# Protein changes in human iPSC-derived RPE 48 hours after enzymatic dissociation [1-539 of 2697]

Mature human iPSC-derived retinal pigment epithelium monolayers were dissociated into single cells with a proteolytic and collagenolytic enzyme mix, replated on Matrigel and harvested 48 hours later. They were compared with undissociated monolayers. Mature RPE is largely non-dividing, and disrupting the monolayer pushes the cells toward a proliferative, mesenchymal state resembling the epithelial-to-mesenchymal transition seen in retinal scarring disease.

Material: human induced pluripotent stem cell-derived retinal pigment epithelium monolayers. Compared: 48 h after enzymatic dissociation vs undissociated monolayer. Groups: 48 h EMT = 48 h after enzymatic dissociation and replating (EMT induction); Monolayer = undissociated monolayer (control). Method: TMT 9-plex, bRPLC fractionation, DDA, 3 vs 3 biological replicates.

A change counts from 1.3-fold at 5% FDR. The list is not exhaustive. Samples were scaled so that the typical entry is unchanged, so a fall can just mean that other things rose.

Of 7121 proteins tested, 1280 were higher and 1417 lower in “48 h EMT” than in “Monolayer”.

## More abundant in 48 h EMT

| Gene | Accession | Fold |
| --- | --- | --- |
| TK1 | P04183 | 7.5-fold |
| SPC25 | Q9HBM1 | 6.7-fold |
| KIF4A/KIF4B | O95239 | 6.5-fold |
| RACGAP1 | Q9H0H5 | 6.2-fold |
| FANCD2 | Q9BXW9 | 5.6-fold |
| CIP2A | Q8TCG1 | 5.4-fold |
| DLGAP5 | Q15398 | 5-fold |
| SLC1A5 | Q15758 | 4.9-fold |
| DHFR | P00374 | 4.8-fold |
| PRIM2 | P49643 | 4.5-fold |
| TRIP13 | Q15645 | 4.5-fold |
| MCM4 | P33991 | 4.5-fold |
| VSIR | Q9H7M9 | 4.3-fold |
| SHCBP1 | Q8NEM2 | 4.3-fold |
| TOP2A | P11388 | 4.3-fold |
| CHAF1A | Q13111 | 4.2-fold |
| TGFBI | Q15582 | 4.1-fold |
| PLAU | P00749 | 4.1-fold |
| ZNF804B | A4D1E1 | 4-fold |
| UBE2C | O00762 | 3.9-fold |
| PBK | Q96KB5 | 3.9-fold |
| CDK1 | P06493 | 3.9-fold |
| MCM6 | Q14566 | 3.8-fold |
| ANGPTL7 | O43827 | 3.7-fold |
| SMC2 | O95347 | 3.6-fold |
| MICAL2 | O94851 | 3.6-fold |
| KIF23 | Q02241 | 3.6-fold |
| CKS1B | P61024 | 3.6-fold |
| MCM5 | P33992 | 3.6-fold |
| MCM3 | P25205 | 3.5-fold |
| IQGAP3 | Q86VI3 | 3.5-fold |
| MCM7 | P33993 | 3.5-fold |
| UAP1 | Q16222 | 3.4-fold |
| JUNB | P17275 | 3.4-fold |
| RAB3B | P20337 | 3.4-fold |
| WDHD1 | O75717 | 3.3-fold |
| KIF15 | Q9NS87 | 3.3-fold |
| SMC4 | Q9NTJ3 | 3.3-fold |
| FOSL1 | P15407 | 3.3-fold |
| MKI67 | P46013 | 3.3-fold |
| KPNA2 | P52292 | 3.2-fold |
| HMMR | O75330 | 3.2-fold |
| ANXA1 | P04083 | 3.1-fold |
| CPA4 | Q9UI42 | 3.1-fold |
| VGF | O15240 | 3.1-fold |
| LAYN | Q6UX15 | 3-fold |
| POLE4 | Q9NR33 | 3-fold |
| IL18 | Q14116 | 3-fold |
| BUB1B | O60566 | 3-fold |
| SLC43A3 | Q8NBI5 | 3-fold |
| NDC80 | O14777 | 3-fold |
| PCNA | P12004 | 3-fold |
| FDFT1 | P37268 | 3-fold |
| CRABP2 | P29373 | 3-fold |
| GFRA1 | P56159 | 2.9-fold |
| CAV1 | Q03135 | 2.9-fold |
| TYMS | P04818 | 2.9-fold |
| TAGLN2 | P37802 | 2.9-fold |
| TACC3 | Q9Y6A5 | 2.9-fold |
| TBC1D2 | Q9BYX2 | 2.8-fold |
| IL13RA2 | Q14627 | 2.8-fold |
| CIT | O14578 | 2.8-fold |
| RRM1 | P23921 | 2.8-fold |
| POLA2 | Q14181 | 2.8-fold |
| DKK1 | O94907 | 2.7-fold |
| TMSB10 | P63313 | 2.7-fold |
| HMGCR | P04035 | 2.7-fold |
| RRM2 | P31350 | 2.7-fold |
| UPP1 | Q16831 | 2.7-fold |
| DHCR24 | Q15392 | 2.7-fold |
| PROCR | Q9UNN8 | 2.7-fold |
| HAT1 | O14929 | 2.7-fold |
| ANLN | Q9NQW6 | 2.7-fold |
| PRIM1 | P49642 | 2.7-fold |
| CEP290 | O15078 | 2.6-fold |
| MAD2L1 | Q13257 | 2.6-fold |
| NCAPG | Q9BPX3 | 2.6-fold |
| CYP51A1 | Q16850 | 2.6-fold |
| MCM2 | P49736 | 2.6-fold |
| CEP55 | Q53EZ4 | 2.6-fold |
| CORO1A | P31146 | 2.6-fold |
| HMGB2 | P26583 | 2.6-fold |
| GLRX3 | O76003 | 2.6-fold |
| KIF11 | P52732 | 2.6-fold |
| ARHGEF28 | Q8N1W1 | 2.5-fold |
| CASP8AP2 | Q9UKL3 | 2.5-fold |
| NCAPH | Q15003 | 2.5-fold |
| ACSL4 | O60488 | 2.5-fold |
| S100A10 | P60903 | 2.5-fold |
| HMGCS1 | Q01581 | 2.5-fold |
| FANCI | Q9NVI1 | 2.5-fold |
| TUFT1 | Q9NNX1 | 2.4-fold |
| NCAPD2 | Q15021 | 2.4-fold |
| POLA1 | P09884 | 2.4-fold |
| ITGA3 | P26006 | 2.4-fold |
| CCN1 | O00622 | 2.4-fold |
| LDLR | P01130 | 2.4-fold |
| PENK | P01210 | 2.4-fold |
| ALCAM | Q13740 | 2.4-fold |
| NPM3 | O75607 | 2.4-fold |
| TUBB3 | Q13509 | 2.4-fold |
| DIAPH3 | Q9NSV4 | 2.3-fold |
| HDAC7 | Q8WUI4 | 2.3-fold |
| S100A2 | P29034 | 2.3-fold |
| CD44 | P16070 | 2.3-fold |
| CHEK1 | O14757 | 2.3-fold |
| CHAF1B | Q13112 | 2.3-fold |
| KNTC1 | P50748 | 2.3-fold |
| SAAL1 | Q96ER3 | 2.3-fold |
| MYO1B | O43795 | 2.3-fold |
| CAVIN1 | Q6NZI2 | 2.3-fold |
| PRC1 | O43663 | 2.3-fold |
| TGM2 | P21980 | 2.3-fold |
| MARCKS | P29966 | 2.3-fold |
| CNN3 | Q15417 | 2.3-fold |
| CAPN2 | P17655 | 2.2-fold |
| RPL22L1 | Q6P5R6 | 2.2-fold |
| ITGA5 | P08648 | 2.2-fold |
| POLD3 | Q15054 | 2.2-fold |
| DCBLD2 | Q96PD2 | 2.2-fold |
| RND3 | P61587 | 2.2-fold |
| FNDC1 | Q4ZHG4 | 2.2-fold |
| MSMO1 | Q15800 | 2.2-fold |
| DDX21 | Q9NR30 | 2.2-fold |
| LAMA1 | P25391 | 2.2-fold |
| ITPR3 | Q14573 | 2.2-fold |
| HAUS8 | Q9BT25 | 2.2-fold |
| SPATS2L | Q9NUQ6 | 2.2-fold |
| SLC4A7 | Q9Y6M7 | 2.2-fold |
| NQO1 | P15559 | 2.2-fold |
| SFN | P31947 | 2.2-fold |
| KIF20B | Q96Q89 | 2.2-fold |
| F13A1 | P00488 | 2.2-fold |
| PWP1 | Q13610 | 2.2-fold |
| LIMD2 | Q9BT23 | 2.2-fold |
| BZW1 | Q7L1Q6 | 2.1-fold |
| ANXA3 | P12429 | 2.1-fold |
| IPO5 | O00410 | 2.1-fold |
| AKAP12 | Q02952 | 2.1-fold |
| SDF4 | Q9BRK5 | 2.1-fold |
| TIMELESS | Q9UNS1 | 2.1-fold |
| ZNHIT6 | Q9NWK9 | 2.1-fold |
| HAUS1 | Q96CS2 | 2.1-fold |
| S100A11 | P31949 | 2.1-fold |
| FOSL2 | P15408 | 2.1-fold |
| CKAP2 | Q8WWK9 | 2.1-fold |
| ANKRD26 | Q9UPS8 | 2.1-fold |
| TUBB6 | Q9BUF5 | 2.1-fold |
| WDR12 | Q9GZL7 | 2.1-fold |
| UHRF1 | Q96T88 | 2.1-fold |
| HELLS | Q9NRZ9 | 2.1-fold |
| ACOT7 | O00154 | 2.1-fold |
| AHNAK2 | Q8IVF2 | 2.1-fold |
| UTP14A | Q9BVJ6 | 2.1-fold |
| BTF3 | P20290 | 2.1-fold |
| NIP7 | Q9Y221 | 2.1-fold |
| SQLE | Q14534 | 2.1-fold |
| FHL2 | Q14192 | 2.1-fold |
| RPL37A | P61513 | 2.1-fold |
| POLE | Q07864 | 2-fold |
| OGFRL1 | Q5TC84 | 2-fold |
| PLAT | P00750 | 2-fold |
| ABHD3 | Q8WU67 | 2-fold |
| YBX3 | P16989 | 2-fold |
| MYOF | Q9NZM1 | 2-fold |
| CHEK2 | O96017 | 2-fold |
| STMN1 | P16949 | 2-fold |
| DNMT1 | P26358 | 2-fold |
| GPATCH4 | Q5T3I0 | 2-fold |
| CAPRIN1 | Q14444 | 2-fold |
| EPHA2 | P29317 | 2-fold |
| SLC39A14 | Q15043 | 2-fold |
| TNIK | Q9UKE5 | 2-fold |
| PIN4 | Q9Y237 | 2-fold |
| ZFAND6 | Q6FIF0 | 2-fold |
| SH2D5 | Q6ZV89 | 2-fold |
| DUT | P33316 | 2-fold |
| UBE2J1 | Q9Y385 | 2-fold |
| TOE1 | Q96GM8 | 2-fold |
| CHURC1 | Q8WUH1 | 2-fold |
| MAP1B | P46821 | 2-fold |
| NAP1L1 | P55209 | 2-fold |
| NIBAN2 | Q96TA1 | 2-fold |
| PSME3 | P61289 | 2-fold |
| FOSB | P53539 | 2-fold |
| S100A16 | Q96FQ6 | 2-fold |
| NASP | P49321 | 2-fold |
| ACLY | P53396 | 2-fold |
| RAD18 | Q9NS91 | 2-fold |
| PPP1R18 | Q6NYC8 | 2-fold |
| AXL | P30530 | 2-fold |
| LIG1 | P18858 | 1.9-fold |
| LRRC42 | Q9Y546 | 1.9-fold |
| SPATA31D1 | Q6ZQQ2 | 1.9-fold |
| RPL23A | P62750 | 1.9-fold |
| EIF4A1 | P60842 | 1.9-fold |
| G3BP1 | Q13283 | 1.9-fold |
| S100A4 | P26447 | 1.9-fold |
| EEF1B2 | P24534 | 1.9-fold |
| CYP4F12 | Q9HCS2 | 1.9-fold |
| ECE1 | P42892 | 1.9-fold |
| AHNAK | Q09666 | 1.9-fold |
| FDPS | P14324 | 1.9-fold |
| YBX1 | P67809 | 1.9-fold |
| VRK1 | Q99986 | 1.9-fold |
| NUF2 | Q9BZD4 | 1.9-fold |
| FLNC | Q14315 | 1.9-fold |
| VASP | P50552 | 1.9-fold |
| METTL1 | Q9UBP6 | 1.9-fold |
| PVR | P15151 | 1.9-fold |
| FTSJ1 | Q9UET6 | 1.9-fold |
| GNPTG | Q9UJJ9 | 1.9-fold |
| HSPH1 | Q92598 | 1.9-fold |
| GALNT12 | Q8IXK2 | 1.9-fold |
| MTHFD2L | Q9H903 | 1.9-fold |
| CLIC1 | O00299 | 1.9-fold |
| MVD | P53602 | 1.9-fold |
| TMSB4X | P62328 | 1.9-fold |
| DAB2 | P98082 | 1.9-fold |
| GALNT2 | Q10471 | 1.9-fold |
| BMS1 | Q14692 | 1.9-fold |
| POLR1G | O15446 | 1.9-fold |
| HSP90AB2P | Q58FF8 | 1.9-fold |
| RHOC | P08134 | 1.9-fold |
| SQSTM1 | Q13501 | 1.9-fold |
| RPS24 | P62847 | 1.9-fold |
| PLAUR | Q03405 | 1.9-fold |
| NOLC1 | Q14978 | 1.9-fold |
| MPP1 | Q00013 | 1.9-fold |
| POLE3 | Q9NRF9 | 1.9-fold |
| PAIP2 | Q9BPZ3 | 1.9-fold |
| ARHGEF10 | O15013 | 1.9-fold |
| GJC1 | P36383 | 1.9-fold |
| CSE1L | P55060 | 1.9-fold |
| TNRC6B | Q9UPQ9 | 1.9-fold |
| PTAR1 | Q7Z6K3 | 1.9-fold |
| EIF5A/EIF5AL1 | P63241 | 1.9-fold |
| DBN1 | Q16643 | 1.9-fold |
| CAVIN2 | O95810 | 1.8-fold |
| ANKIB1 | Q9P2G1 | 1.8-fold |
| FSTL3 | O95633 | 1.8-fold |
| RPS19BP1 | Q86WX3 | 1.8-fold |
| TFB2M | Q9H5Q4 | 1.8-fold |
| WDR46 | O15213 | 1.8-fold |
| EIF4G1 | Q04637 | 1.8-fold |
| AP1S1 | P61966 | 1.8-fold |
| RBPJ | Q06330 | 1.8-fold |
| EEF2 | P13639 | 1.8-fold |
| PNO1 | Q9NRX1 | 1.8-fold |
| DNAJC7 | Q99615 | 1.8-fold |
| SLC1A4 | P43007 | 1.8-fold |
| DNAJC9 | Q8WXX5 | 1.8-fold |
| PHLDB2 | Q86SQ0 | 1.8-fold |
| ATAD2 | Q6PL18 | 1.8-fold |
| NCEH1 | Q6PIU2 | 1.8-fold |
| NUDT15 | Q9NV35 | 1.8-fold |
| EDF1 | O60869 | 1.8-fold |
| TPT1 | P13693 | 1.8-fold |
| CDH6 | P55285 | 1.8-fold |
| SERPINB2 | P05120 | 1.8-fold |
| SOAT1 | P35610 | 1.8-fold |
| UBE2H | P62256 | 1.8-fold |
| KIFC1 | Q9BW19 | 1.8-fold |
| ZNF622 | Q969S3 | 1.8-fold |
| IVNS1ABP | Q9Y6Y0 | 1.8-fold |
| RPL34 | P49207 | 1.8-fold |
| GFP123 | GFP123 | 1.8-fold |
| UBR7 | Q8N806 | 1.8-fold |
| ECM1 | Q16610 | 1.8-fold |

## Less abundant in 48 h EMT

| Gene | Accession | Fold |
| --- | --- | --- |
| FRMPD3 | Q5JV73 | 6.6-fold |
| FBLN5 | Q9UBX5 | 6.5-fold |
| PXYLP1 | Q8TE99 | 5.8-fold |
| GFRA2 | O00451 | 5.8-fold |
| ELN | P15502 | 5.1-fold |
| FREM2 | Q5SZK8 | 5-fold |
| SNED1 | Q8TER0 | 5-fold |
| NPNT | Q6UXI9 | 5-fold |
| WFIKKN2 | Q8TEU8 | 4.6-fold |
| SERPINE3 | A8MV23 | 4.6-fold |
| EFEMP1 | Q12805 | 4.5-fold |
| CSPG5 | O95196 | 4.2-fold |
| SMOC2 | Q9H3U7 | 4.1-fold |
| PLD5 | Q8N7P1 | 4.1-fold |
| SLC6A13 | Q9NSD5 | 3.9-fold |
| IGFBP5 | P24593 | 3.8-fold |
| CLU | P10909 | 3.8-fold |
| SCUBE3 | Q8IX30 | 3.8-fold |
| EFEMP2 | O95967 | 3.7-fold |
| PTGDS | P41222 | 3.6-fold |
| TFPI2 | P48307 | 3.6-fold |
| FBLN2 | P98095 | 3.5-fold |
| NOG | Q13253 | 3.5-fold |
| TIMP3 | P35625 | 3.5-fold |
| SOX9 | P48436 | 3.5-fold |
| SLC23A2 | Q9UGH3 | 3.4-fold |
| ADAMTSL3 | P82987 | 3.4-fold |
| LTBP1 | Q14766 | 3.4-fold |
| RNASE4 | P34096 | 3.3-fold |
| SCN2B | O60939 | 3.3-fold |
| SFRP5 | Q5T4F7 | 3.3-fold |
| SLC39A12 | Q504Y0 | 3.3-fold |
| FRZB | Q92765 | 3.2-fold |
| MRPL42 | Q9Y6G3 | 3.2-fold |
| TNNT3 | P45378 | 3.2-fold |
| CNMD | O75829 | 3.2-fold |
| ANGPTL2 | Q9UKU9 | 3.2-fold |
| C4B | P0C0L5 | 3.1-fold |
| FBN1 | P35555 | 3.1-fold |
| CLTRN | Q9HBJ8 | 3-fold |
| BMP2 | P12643 | 3-fold |
| PRELP | P51888 | 3-fold |
| BMP7/BMP5 | P18075 | 3-fold |
| LIPG | Q9Y5X9 | 3-fold |
| CPE | P16870 | 3-fold |
| SOSTDC1 | Q6X4U4 | 3-fold |
| PCOLCE2 | Q9UKZ9 | 2.9-fold |
| ZNF304/ZNF134 | Q9HCX3 | 2.9-fold |
| FBN2 | P35556 | 2.9-fold |
| CPZ | Q66K79 | 2.9-fold |
| BEST1 | O76090 | 2.9-fold |
| PTN | P21246 | 2.9-fold |
| SULF1 | Q8IWU6 | 2.9-fold |
| PTK2B | Q14289 | 2.9-fold |
| EMILIN3 | Q9NT22 | 2.8-fold |
| CRISPLD1 | Q9H336 | 2.8-fold |
| ITIH5 | Q86UX2 | 2.8-fold |
| CPXM2 | Q8N436 | 2.8-fold |
| GAS1 | P54826 | 2.8-fold |
| ATP2B2 | Q01814 | 2.8-fold |
| ADAMTSL4 | Q6UY14 | 2.8-fold |
| BASP1 | P80723 | 2.8-fold |
| CLDN10 | P78369 | 2.8-fold |
| SERPINF1 | P36955 | 2.7-fold |
| SERPINI1 | Q99574 | 2.7-fold |
| CHADL | Q6NUI6 | 2.7-fold |
| PLTP | P55058 | 2.7-fold |
| TMEM59 | Q9BXS4 | 2.7-fold |
| TYR | P14679 | 2.7-fold |
| APOE | P02649 | 2.7-fold |
| LY75/CD302 | O60449 | 2.7-fold |
| COL1A2 | P08123 | 2.7-fold |
| NID2 | Q14112 | 2.6-fold |
| MFAP4 | P55083 | 2.6-fold |
| GNB3 | P16520 | 2.6-fold |
| CXCL12 | P48061 | 2.6-fold |
| NCAM2 | O15394 | 2.6-fold |
| CTSD | P07339 | 2.6-fold |
| COL8A1 | P27658 | 2.6-fold |
| SLC16A8 | O95907 | 2.6-fold |
| ITGB8 | P26012 | 2.6-fold |
| COL8A2 | P25067 | 2.6-fold |
| PODNL1 | Q6PEZ8 | 2.6-fold |
| MFAP2 | P55001 | 2.6-fold |
| GPM6A | P51674 | 2.6-fold |
| SMOC1 | Q9H4F8 | 2.5-fold |
| FAM13A | O94988 | 2.5-fold |
| PDGFC | Q9NRA1 | 2.5-fold |
| CADM2 | Q8N3J6 | 2.5-fold |
| PADI2 | Q9Y2J8 | 2.5-fold |
| ABCA2 | Q9BZC7 | 2.5-fold |
| SGCE | O43556 | 2.5-fold |
| CNTN1 | Q12860 | 2.5-fold |
| HTRA1 | Q92743 | 2.5-fold |
| APLP1 | P51693 | 2.5-fold |
| MB | P02144 | 2.5-fold |
| NCSTN | Q92542 | 2.5-fold |
| ENTPD8 | Q5MY95 | 2.4-fold |
| PDGFD | Q9GZP0 | 2.4-fold |
| LAMA2 | P24043 | 2.4-fold |
| PRSS33 | Q8NF86 | 2.4-fold |
| BCO1 | Q9HAY6 | 2.4-fold |
| MYRIP | Q8NFW9 | 2.4-fold |
| GJA1 | P17302 | 2.4-fold |
| LTBP4 | Q8N2S1 | 2.4-fold |
| CLDN3 | O15551 | 2.4-fold |
| CELSR2 | Q9HCU4 | 2.4-fold |
| CKM | P06732 | 2.4-fold |
| MYH8 | P13535 | 2.4-fold |
| SLC38A3 | Q99624 | 2.4-fold |
| MEGF9 | Q9H1U4 | 2.4-fold |
| CST3 | P01034 | 2.4-fold |
| OC90 | Q02509 | 2.4-fold |
| ACP5 | P13686 | 2.4-fold |
| ROBO2 | Q9HCK4 | 2.4-fold |
| PLIN4 | Q96Q06 | 2.4-fold |
| OPCML/NTM | Q14982 | 2.4-fold |
| RNF149 | Q8NC42 | 2.4-fold |
| TAF1 | P21675 | 2.4-fold |
| ATP1A3 | P13637 | 2.3-fold |
| GAP43 | P17677 | 2.3-fold |
| ASAH1 | Q13510 | 2.3-fold |
| GLUL | P15104 | 2.3-fold |
| CILP2 | Q8IUL8 | 2.3-fold |
| AKAP7 | Q9P0M2 | 2.3-fold |
| LGALS3BP | Q08380 | 2.3-fold |
| PRNP | P04156 | 2.3-fold |
| GAS2 | O43903 | 2.3-fold |
| NELL2 | Q99435 | 2.3-fold |
| CDH1 | P12830 | 2.3-fold |
| PTP4A3 | O75365 | 2.3-fold |
| FLRT3 | Q9NZU0 | 2.3-fold |
| CYP4V2 | Q6ZWL3 | 2.3-fold |
| BST2 | Q10589 | 2.3-fold |
| KLHL3 | Q9UH77 | 2.3-fold |
| DDX55 | Q8NHQ9 | 2.3-fold |
| PCP4 | P48539 | 2.3-fold |
| COL18A1 | P39060 | 2.3-fold |
| LAD1 | O00515 | 2.3-fold |
| FSBP | O95073 | 2.3-fold |
| CHRNA3 | P32297 | 2.2-fold |
| SGCD | Q92629 | 2.2-fold |
| SOX6 | P35712 | 2.2-fold |
| LIN7A | O14910 | 2.2-fold |
| LPL | P06858 | 2.2-fold |
| CPVL | Q9H3G5 | 2.2-fold |
| GSTA1/GSTA2 | P08263 | 2.2-fold |
| MYH3 | P11055 | 2.2-fold |
| LTBP2 | Q14767 | 2.2-fold |
| SHANK2 | Q9UPX8 | 2.2-fold |
| CSF1 | P09603 | 2.2-fold |
| SERPING1 | P05155 | 2.2-fold |
| MDK | P21741 | 2.2-fold |
| HHATL | Q9HCP6 | 2.2-fold |
| DNAJC3 | Q13217 | 2.2-fold |
| ENO3 | P13929 | 2.2-fold |
| RNF13 | O43567 | 2.2-fold |
| CA9 | Q16790 | 2.2-fold |
| CA14 | Q9ULX7 | 2.2-fold |
| SERPINA3 | P01011 | 2.1-fold |
| MYL11 | Q96A32 | 2.1-fold |
| ADAMTS1 | Q9UHI8 | 2.1-fold |
| VAT1L | Q9HCJ6 | 2.1-fold |
| CDH3 | P22223 | 2.1-fold |
| PCSK5 | Q92824 | 2.1-fold |
| PTTG1IP | P53801 | 2.1-fold |
| TM7SF3 | Q9NS93 | 2.1-fold |
| ERBB4 | Q15303 | 2.1-fold |
| WNT5A | P41221 | 2.1-fold |
| GNG7 | O60262 | 2.1-fold |
| SFRP1 | Q8N474 | 2.1-fold |
| CLN3 | Q13286 | 2.1-fold |
| RNASE1 | P07998 | 2.1-fold |
| CASQ2 | O14958 | 2.1-fold |
| SLC16A3 | O15427 | 2.1-fold |
| UNC5B | Q8IZJ1 | 2.1-fold |
| OSTM1 | Q86WC4 | 2.1-fold |
| SLC27A6 | Q9Y2P4 | 2.1-fold |
| FADS3 | Q9Y5Q0 | 2.1-fold |
| MT1X | P80297 | 2.1-fold |
| MAP6 | Q96JE9 | 2.1-fold |
| LMBRD1 | Q9NUN5 | 2.1-fold |
| PKP4 | Q99569 | 2.1-fold |
| CAT | P04040 | 2.1-fold |
| GGT5 | P36269 | 2.1-fold |
| ANOS1 | P23352 | 2.1-fold |
| TYRP1 | P17643 | 2.1-fold |
| CYP27A1 | Q02318 | 2.1-fold |
| TSPAN6 | O43657 | 2.1-fold |
| HVCN1 | Q96D96 | 2.1-fold |
| KDM4C | Q9H3R0 | 2-fold |
| SARAF | Q96BY9 | 2-fold |
| C1R | P00736 | 2-fold |
| CTSK | P43235 | 2-fold |
| CA5B | Q9Y2D0 | 2-fold |
| AQP1 | P29972 | 2-fold |
| GFAP | P14136 | 2-fold |
| MCL1 | Q07820 | 2-fold |
| CD82 | P27701 | 2-fold |
| SLC2A1 | P11166 | 2-fold |
| KREMEN1 | Q96MU8 | 2-fold |
| ATP5IF1 | Q9UII2 | 2-fold |
| STC1 | P52823 | 2-fold |
| SPOCK3 | Q9BQ16 | 2-fold |
| TMEM38A | Q9H6F2 | 2-fold |
| NTN3/NTN1 | O00634 | 2-fold |
| PLXNB3 | Q9ULL4 | 2-fold |
| PTGFRN | Q9P2B2 | 2-fold |
| GM2A | P17900 | 2-fold |
| SCPEP1 | Q9HB40 | 2-fold |
| ATRN | O75882 | 2-fold |
| SGK3 | Q96BR1 | 2-fold |
| GDF11 | O95390 | 2-fold |
| LRP2 | P98164 | 2-fold |
| SERPINB1 | P30740 | 2-fold |
| TSPAN2 | O60636 | 2-fold |
| APP | P05067 | 2-fold |
| VEGFA | P15692 | 2-fold |
| DNAAF4 | Q8WXU2 | 2-fold |
| DNASE2 | O00115 | 2-fold |
| PLEKHA6 | Q9Y2H5 | 2-fold |
| SEMA3B | Q13214 | 2-fold |
| LAMA5 | O15230 | 2-fold |
| SELENBP1 | Q13228 | 2-fold |
| OCA2 | Q04671 | 2-fold |
| C1S | P09871 | 2-fold |
| KANK3 | Q6NY19 | 2-fold |
| MXRA7 | P84157 | 2-fold |
| PRDM16 | Q9HAZ2 | 2-fold |
| SOX10 | P56693 | 2-fold |
| SLC35F6 | Q8N357 | 2-fold |
| PLBD1 | Q6P4A8 | 2-fold |
| GPM6B | Q13491 | 2-fold |
| SEMA3F | Q13275 | 2-fold |
| ERF | P50548 | 1.9-fold |
| SPNS1 | Q9H2V7 | 1.9-fold |
| SLC18B1 | Q6NT16 | 1.9-fold |
| PTPRZ1 | P23471 | 1.9-fold |
| RRAGB | Q5VZM2 | 1.9-fold |
| GINM1 | Q9NU53 | 1.9-fold |
| SEMA3A | Q14563 | 1.9-fold |
| SEMA4G | Q9NTN9 | 1.9-fold |
| ATP5PF | P18859 | 1.9-fold |
| CRYBG1 | Q9Y4K1 | 1.9-fold |
| CTSF | Q9UBX1 | 1.9-fold |
| TSPAN10 | Q9H1Z9 | 1.9-fold |
| MPP2 | Q14168 | 1.9-fold |
| ABCB9 | Q9NP78 | 1.9-fold |
| SLC4A10/SLC4A8 | Q6U841 | 1.9-fold |
| GGT1/GGT3P/GGT2P | P19440 | 1.9-fold |
| PPT1 | P50897 | 1.9-fold |
| DPP7 | Q9UHL4 | 1.9-fold |
| EHD3 | Q9NZN3 | 1.9-fold |
| CTSV | O60911 | 1.9-fold |
| PMEL | P40967 | 1.9-fold |
| MAN1C1 | Q9NR34 | 1.9-fold |
| TUBB4A | P04350 | 1.9-fold |
| METRNL | Q641Q3 | 1.9-fold |
| MTSS1 | O43312 | 1.9-fold |
| SRPX | P78539 | 1.9-fold |
| TMOD1 | P28289 | 1.9-fold |
| SDC3 | O75056 | 1.9-fold |
| HS3ST3B1/HS3ST3A1 | Q9Y662 | 1.9-fold |
| MTUS2 | Q5JR59 | 1.9-fold |
| CALML4 | Q96GE6 | 1.9-fold |
| LPGAT1 | Q92604 | 1.9-fold |
| FTL | P02792 | 1.9-fold |
| LRRC4B/LRRC4C | Q9NT99 | 1.9-fold |
| SLC24A5 | Q71RS6 | 1.9-fold |
| CLCN2 | P51788 | 1.9-fold |

The increases are dominated by DNA replication and mitosis proteins: TK1, MCM4, MCM5, MCM6, TOP2A, CDK1, KIF4A and SPC25. TGFBI and urokinase also rise. Secreted matrix and RPE-associated proteins such as fibulins, elastin, TIMP3, PTGDS and noggin fall, partly because the control monolayers had accumulated matrix over months of culture.